== Serine protease inhibitor Kazal-type 1 (SPINK1), Homo sapiens ==

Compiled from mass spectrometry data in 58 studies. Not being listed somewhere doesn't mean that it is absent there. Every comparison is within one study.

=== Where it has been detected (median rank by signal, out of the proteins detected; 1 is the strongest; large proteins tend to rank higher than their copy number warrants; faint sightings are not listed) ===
exocrine pancreas  rank 34 of 5800 (2 studies, 9 to 60)
pancreatic islets  rank 220 of 4100 (4 studies, 22 to 1400)
urine  rank 170 of 1100 (9 studies, middle half 140 to 240)
pancreas  rank 320 of 3600 (6 studies, 110 to 1700)
exocrine pancreas parenchyma  rank 480 of 5900 (1 study)
amniotic fluid  rank 530 of 1700 (2 studies, 450 to 620)
intestine  rank 720 of 2200 (1 study)
ascending colon  rank 840 of 2300 (1 study)
dermal interstitial fluid  rank 650 of 1300 (1 study)
pancreatic tumor  rank 1700 of 8200 (2 studies, 1100 to 2300)
pancreatic stroma  rank 1500 of 5300 (1 study)
colon goblet cells  rank 1700 of 6800 (1 study)
esophagus  rank 1700 of 6000 (1 study)
colorectal tumor  rank 2700 of 10000 (1 study)
pancreatic ductal adenocarcinoma xenograft (Homo sapiens with Mus musculus)  rank 1500 of 2800 (1 study)
Huh7 cells  rank 2900 of 7900 (4 studies, 1300 to 6200)
Huh7 cells (Homo sapiens with Severe acute respiratory syndrome coronavirus 2)  rank 2500 of 5900 (2 studies, 2400 to 2500)
colorectal adenoma  rank 2400 of 5200 (2 studies, 1700 to 3100)
colon mucosa  rank 1900 of 3300 (1 study)
VL-17A cells  rank 2800 of 6100 (1 study)
colon  rank 2900 of 4800 (3 studies, 2600 to 4700)
induced hepatocytes  rank 3500 of 5900 (1 study)
293T cells (Homo sapiens with Severe acute respiratory syndrome coronavirus 2)  rank 4200 of 7600 (1 study)
293T cells  rank 4200 of 7600 (1 study)
colon organoids  rank 4100 of 6800 (1 study)
H441 cells  rank 4900 of 7600 (1 study)

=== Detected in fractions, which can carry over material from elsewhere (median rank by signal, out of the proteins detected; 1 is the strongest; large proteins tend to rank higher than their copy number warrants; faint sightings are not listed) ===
Caco-2 cells, culture medium  rank 130 of 2200 (1 study)
LoVo cells, culture medium  rank 150 of 2100 (1 study)
HT-29 cells, culture medium  rank 290 of 2200 (1 study)
LoVo cells, extracellular vesicles  rank 330 of 2000 (1 study)
Caco-2 cells, extracellular vesicles  rank 320 of 1700 (1 study)
LS1034 cells, culture medium  rank 840 of 5700 (1 study)
HT-29 cells, extracellular vesicles  rank 690 of 2300 (1 study)
colorectal cancer organoids, culture medium  rank 940 of 3700 (1 study)

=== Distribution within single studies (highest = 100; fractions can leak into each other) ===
Huh7 cells 100, HuH-6 cells 56, HuH-1 cells 25
Huh7 cells 100, Huh-6 cells 55, HuH-1 cells 25

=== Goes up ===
induced hepatocytes differentiated from human iPSCs in culture vs human induced pluripotent stem cells | induced hepatocytes vs iPSCs, both control | quantified only in iHep control (n=5)
human Ff-I01 iPSCs differentiated into hepatocyte-like cells in 2D culture | day 11 of differentiation vs day 0 iPSCs | 2.3-fold (n=3)
human Ff-I01 iPSCs differentiated into hepatocyte-like cells in 2D culture | day 13 of differentiation vs day 0 iPSCs | 4.4-fold (n=3)
human Ff-I01 iPSCs differentiated into hepatocyte-like cells in 2D culture | day 17 of differentiation vs day 0 iPSCs | 140-fold (n=2)
human Ff-I01 iPSCs differentiated into hepatocyte-like cells in 2D culture | day 21 of differentiation vs day 0 iPSCs | 290-fold (n=3)
laser-microdissected cells from formalin-fixed prostate tissue of a patient with signet ring cell carcinoma | signet ring carcinoma cells vs non-cancerous epithelial cells | quantified only in signet ring cells (n=3)
urine of adult people | CKD stage 5 vs healthy controls | 2.7-fold (n=6)
urine of adult people | CKD stage 5 vs CKD stage 1 | 4.2-fold (n=9)
urine of people in living kidney transplantation | recipients 4 weeks after transplantation vs donors before transplantation | 4.9-fold (n=23)

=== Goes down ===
human 22Rv1 prostate cancer cells | PeS-9 (4 µM, 48 h) vs DMSO vehicle | 2.2-fold (n=3)
albumin-depleted amniotic fluid from pregnant women | about 31-33 weeks vs about 20 weeks of gestation | 1.7-fold (n=7)
extracellular vesicles isolated from human amniotic fluid | term vs second trimester gestation | 13-fold (n=6)
microdissected parenchymal regions of pancreas from pancreatic ductal adenocarcinoma patients | neoplastic parenchyma vs histologically healthy acinar parenchyma | 6.8-fold (n=9)
culture medium of differentiated human HepaRG cells | 10 µM tebufenpyrad vs DMSO solvent control, 8 h | 7.9-fold (n=3)
culture medium of differentiated human HepaRG cells | 10 µM tebufenpyrad vs DMSO solvent control, 24 h | 28-fold (n=3)
secretome (conditioned medium) of human Huh-7 cells | 5 uM alpha-amanitin (24 h) vs DMSO control | 2.1-fold (n=2)
formalin-fixed paraffin-embedded pancreas tissue from people | pancreatoblastoma vs normal | 4.1-fold (n=9)
human VL-17A cells (HepG2 derivative overexpressing alcohol dehydrogenase and CYP2E1) | 100 mM ethanol for 48 h vs untreated | 1.8-fold (n=5)

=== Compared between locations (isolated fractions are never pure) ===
Homo sapiens | ductal organoids vs exocrine tissue | 50-fold lower (n=2)
Homo sapiens | islets vs exocrine tissue, non-pregnant | 5.2-fold lower (n=6)